Title: Mkln1 (Muskelin) in Mus musculus

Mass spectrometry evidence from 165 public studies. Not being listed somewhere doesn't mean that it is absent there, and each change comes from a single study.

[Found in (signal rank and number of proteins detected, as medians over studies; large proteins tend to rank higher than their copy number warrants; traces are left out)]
- J774A.1 cells (Mus musculus with Mycobacterium smegmatis)  #81 of 390 (1 study)
- immortalized macrophages  #800 of 4900 (1 study)
- Pfa1 cells  #1100 of 4100 (1 study)
- B16-F10 cells  #1500 of 7400 (1 study)
- E0771 cells  #1400 of 6000 (1 study)
- activated CD4+ T cells  #1400 of 4600 (2 studies, 1100 to 1600)
- ML-1 cells  #1800 of 7000 (1 study)
- CGR8 cells  #1800 of 6000 (1 study)
- muscle satellite cells  #1200 of 2700 (1 study)
- J774A.1 cells  #1300 of 3200 (2 studies, 190 to 2500)
- Hepa 1-6 cells  #2100 of 7800 (1 study)
- head  #1900 of 5800 (1 study)
- embryo  #1900 of 5700 (1 study)
- cultured microglia  #2200 of 7000 (1 study)
- small cell lung cancer cells  #2000 of 5700 (1 study)
- reticulocytes  #1200 of 2000 (1 study)
- round spermatids  #2300 of 7000 (1 study)
- blood progenitor cells  #2500 of 8300 (1 study)
- bone marrow inflammatory monocytes  #2300 of 6700 (1 study)
- embryo head  #2400 of 7400 (1 study)
- cancer-associated fibroblasts  #2100 of 5500 (1 study)
- anterior presomitic mesoderm  #2500 of 7500 (1 study)
- somites  #2600 of 7500 (1 study)
- posterior presomitic mesoderm  #2600 of 7400 (1 study)
- CT26 cells  #1400 of 2100 (1 study)
- activated B cells  #2800 of 7800 (2 studies)
- spermatogonia  #2700 of 7300 (1 study)
- BV-2 cells  #2600 of 6200 (3 studies, 2600 to 4700)
- spermatocytes  #2800 of 7000 (1 study)
- NSC-34 cells  #2700 of 6300 (1 study)
- bone marrow-derived macrophages  #3000 of 7800 (3 studies, 2500 to 5300)
- cortical neurons (Mus musculus with West Nile virus)  #2400 of 4800 (1 study)
- spinal cord neural stem cells  #2600 of 5400 (1 study)
- fetal liver HSPCs  #2200 of 3800 (1 study)
- Th2 cells  #3000 of 7200 (2 studies, 2400 to 3700)
- cytotoxic T cells  #2900 of 6600 (5 studies, 920 to 3500)
- embryonic fibroblasts  #3000 of 6700 (12 studies, middle half 2500 to 3900)
- MutuDC cells  #2900 of 6400 (1 study)
- N9 microglia  #3000 of 6300 (1 study)
- retina  #3200 of 6700 (2 studies)
- CD8+ T cells  #3300 of 7400 (6 studies, 1200 to 4200)
- B16 cells  #2900 of 5600 (1 study)
- preCFU-E bone marrow progenitors  #2600 of 4400 (1 study)
- retinal progenitor cells  #2700 of 4700 (1 study)
- MIN6 cells  #3700 of 8300 (1 study)
- B cells  #3500 of 7200 (2 studies, 2700 to 4300)
- Ba/F3 cells  #3100 of 5700 (1 study)
- spleen  #3600 of 7500 (5 studies, 1500 to 5700)
- MH22a cells  #3300 of 6300 (1 study)
- glomeruli  #4100 of 9700 (1 study)
- hippocampus  #3400 of 6600 (6 studies, 2500 to 5100)
- epididymal white adipose tissue  #2800 of 4400 (1 study)
- preMegE bone marrow progenitors  #2800 of 4200 (1 study)
- Hoxb8 progenitor cells  #3000 of 4800 (1 study)
- immortalized bone marrow-derived macrophages  #3100 of 5100 (1 study)
- cortical astrocytes  #3600 of 6500 (1 study)
- embryonic stem cells  #3300 of 5300 (15 studies, middle half 2800 to 3500)
- neocortex  #3300 of 5100 (1 study)
- cerebral cortex  #3900 of 7000 (3 studies, 3500 to 4800)
- T cells  #3800 of 6800 (2 studies, 3100 to 4600)
- podocytes  #4000 of 7400 (1 study)
- thalamus  #4400 of 8800 (1 study)
- gastruloids  #3500 of 5500 (1 study)
- bone marrow  #4200 of 7600 (2 studies, 3400 to 5000)
- lymph node T cells  #4000 of 7000 (1 study)
- cortical neurons  #4000 of 6700 (2 studies, 2500 to 5400)
- primary myoblasts  #3800 of 6000 (1 study)
- prefrontal cortex  #3900 of 6200 (1 study)
- neuroblastoma tumor  #4600 of 8200 (2 studies, 4100 to 5000)
- pluripotent stem cells  #4200 of 7000 (1 study)
- liver  #4300 of 7300 (11 studies, middle half 3300 to 5700)
- RAW264.7 cells  #4000 of 6200 (1 study)
- lung adenocarcinoma cells  #3800 of 5500 (1 study)
- CD4+ T cells  #4400 of 7200 (4 studies, 3100 to 5100)
- spinal cord macrophages  #4900 of 8400 (1 study)
- muscle stem cells  #4400 of 6900 (1 study)
- brain  #4700 of 7600 (5 studies, 4200 to 5200)
- striatum  #4700 of 7800 (3 studies, 4200 to 5300)
- IMG microglial cells  #4800 of 7800 (2 studies, 4700 to 4800)
- forearm bone  #4300 of 6400 (1 study)
- γδT17 cells  #4200 of 6100 (1 study)
- NIH-3T3 cells  #4500 of 6800 (2 studies, 4400 to 4700)
- spinal cord  #4600 of 6900 (1 study)
- microglia  #4800 of 7400 (1 study)
- hippocampal neurons  #5100 of 8000 (1 study)
- spinal cord stem cell cultures  #5000 of 7700 (1 study)
- testis  #5300 of 8500 (4 studies, 3100 to 5900)
- kidney  #6000 of 11000 (1 study)
- hepatoma cells  #5900 of 8600 (1 study)
- primary neurons  #6200 of 9200 (1 study)

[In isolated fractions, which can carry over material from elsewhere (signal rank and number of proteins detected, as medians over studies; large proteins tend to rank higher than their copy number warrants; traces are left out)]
- brain endothelial cells, extracellular vesicles  #840 of 4900 (1 study)

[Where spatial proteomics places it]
- cytoplasm  liver

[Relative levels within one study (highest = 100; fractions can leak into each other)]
- cultured microglia 100, BV-2 cells 15, microglia 8
- fractions of neural stem cells: cytosol 100, whole 54, nucleus 16

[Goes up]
- primary B cells from mouse lymph nodes, activated in culture | LPS + IL-4 stimulation vs naive | 33× (n=3)
- primary B cells from mouse lymph nodes | activated vs naive | 8.6× (n=3)
- CD19+ B cells sorted from lymph nodes of adult C57BL/6 mice | LPS and IL-4 (24 h) vs naive | 4.4× (n=3)
- B cells purified from lymph nodes of adult C57BL/6 mice | anti-CD40 (40 h) vs naive | 2× (n=3)
- B cells purified from lymph nodes of adult C57BL/6 mice | anti-CD40 + IL-4 (40 h) vs naive | 4.8× (n=3)
- B cells purified from lymph nodes of adult C57BL/6 mice | anti-IgM (40 h) vs naive | 5× (n=3)
- B cells purified from lymph nodes of adult C57BL/6 mice | anti-IgM + anti-CD40 (40 h) vs naive | 5.7× (n=3); this study has 2 more such comparisons
- primary CD4+ T cells from mice transduced with an empty vector | CD3/CD28 activation for 24 h vs non-stimulated, empty vector | 1.8× (n=4)
- primary CD4+ T cells from mice transduced with an empty vector | CD3/CD28 activation for 48 h vs non-stimulated, empty vector | 2× (n=4)
- CD8+ T cells from wild-type mice | CD3/CD28 stimulation for 48 h vs not stimulated, Foxk1 knockout | 3.6× (n=4)
- decellularized extracellular matrix of colon from mice | DSS colitis day 10 vs healthy | 2.6× (n=5)
- mouse embryonic stem cells (E14TG2a) differentiated towards epiblast-like cells | 24 h of epiblast-like cell induction vs untreated | 2.6× (n=4)
- mouse embryonic stem cells (E14TG2a) differentiated towards epiblast-like cells | 48 h of epiblast-like cell induction vs untreated | 2.9× (n=4)
- mouse embryonic stem cells (E14TG2a) differentiated towards epiblast-like cells | 72 h of epiblast-like cell induction vs untreated | 2.3× (n=4)
- mouse E14Tg2a embryonic stem cells | serum/LIF steady state vs 2iL ground state | 2.1× (n=3)
- mouse E14Tg2a embryonic stem cells | 2iL to serum/LIF for 1 day vs 2iL | 2.8× (n=3)
- mouse E14Tg2a embryonic stem cells | 2iL to serum/LIF for 3 days vs 2iL | 1.7× (n=3)
- mouse E14Tg2a embryonic stem cells | 2iL to serum/LIF for 7 days vs 2iL | 1.7× (n=3)
- epiblast-like cells differentiated for 48 h from mouse J1 embryonic stem cells vs naive mouse J1 embryonic stem cells cultured in 2i/LIF | epiblast-like cells (48 h differentiation) vs naive embryonic stem cells, both wild type | 6.6× (n=3)
- mouse embryonic stem cell-derived gastruloids | 48 h vs 0 h | 1.5× (n=3)
- mouse embryonic stem cell-derived gastruloids | 72 h vs 0 h | 1.5× (n=3)
- kidney of male mice | ischemia-reperfusion injury vs sham, both on methionine-deprived diet | 1.7× (n=3)
- oocytes isolated from mouse ovaries | postnatal day 5 vs day 2 | 2.1× (n=6)
- mouse RAW264.7 macrophage cell line | IFN-γ and LPS (24 h) vs untreated | 3.1× (n=3, technical repeats)
- sorted blood reticulocytes of mice | Maea conditional knockout vs wild type | 4.3× (n=3)
- sorted blood reticulocytes of mice | Ube2h conditional knockout vs wild type | 4.4× (n=3)
- sorted blood reticulocytes of mice | Ube2h conditional knockout (Vav1-Cre) vs wild type | 4.9× (n=3)
- sorted blood reticulocytes of mice | Maea conditional knockout (Vav1-Cre) vs wild type | 9.4× (n=2)
- sorted male germ cells from mouse testis | early pachytene vs zygotene spermatocytes | 1.8× (n=3)

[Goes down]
- whole aorta of Srf-floxed mice treated with tamoxifen | smooth muscle Srf knockout vs Cre-negative control | 3× (n=6)
- primary B cells from mouse lymph nodes, activated in culture | rapamycin vs no rapamycin, both with anti-IgM + anti-CD40 + IL-4 | 2× (n=3)
- primary B cells from mouse lymph nodes | MYCi361 vs untreated, both activated | 1.7× (n=3)
- bone marrow-derived macrophages differentiated in vitro with M-CSF from C57BL/6J mice | LPS plus dexamethasone vs LPS alone (24 h) | 1.5× (n=4)
- mouse E14Tg2a embryonic stem cells | CHIR99021 only (PD0325901 withdrawn) for 3 days vs 2iL | 2× (n=3)
- mouse E14Tg2a embryonic stem cells | PD0325901 only (CHIR99021 withdrawn) for 3 days vs 2iL | 1.6× (n=3)
- mouse EPP2 pancreatic cancer cells with doxycycline-induced Cas9 | 50 nM rapamycin (40 h) vs DMSO in Ctu1 knockout cells | 1.7× (n=5)
- mouse EPP2 pancreatic cancer cells with doxycycline-induced Cas9 | 50 nM rapamycin (40 h) vs DMSO in Elp3 knockout cells | 1.6× (n=5)
- mouse Hepa1-6 hepatoma cells | 6-AN/Cys@ZIF-8 (24 h) vs untreated | 1.6× (n=4)
- immortalized mouse macrophages (wild type) | LPS (6 h) vs untreated | 2.3× (n=3)
- immortalized mouse macrophages (wild type) | LPS (24 h) vs untreated | 1.9× (n=3)
- immortalized mouse macrophages with CRISPR MARCKS knockout | LPS (6 h) vs untreated, in MARCKS knockout cells | 2.6× (n=3)
- immortalized mouse macrophages with CRISPR MARCKS knockout | LPS (24 h) vs untreated, in MARCKS knockout cells | 2.7× (n=3)
- cultured mouse keratinocytes co-cultured with dermal fibroblasts | Foxn1 overexpression vs GFP control, both in hypoxia | 1.9×
- NIH3T3 mouse fibroblast stable clones expressing human Erk1 | day 3 vs day 1 after plating, Erk1 R84H | 1.8× (n=3)
- spleen of C57BL/6J mice | 4 weeks vs 1 week of age | 1.9× (n=10)
- spleen of C57BL/6J mice | 8 weeks vs 4 weeks of age | 2.1× (n=10)

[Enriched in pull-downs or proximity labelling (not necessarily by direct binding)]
- anti-GFP pull-downs from mouse CAD cells | IRSp53-GFP pull-down vs GFP alone, both untreated | 22× (n=5)

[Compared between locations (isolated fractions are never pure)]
- mouse neural stem cells | nucleus vs whole cell input | 3.2× lower (n=4)
- mouse neural stem cells | nucleus vs cytosol | 6.1× lower (n=4)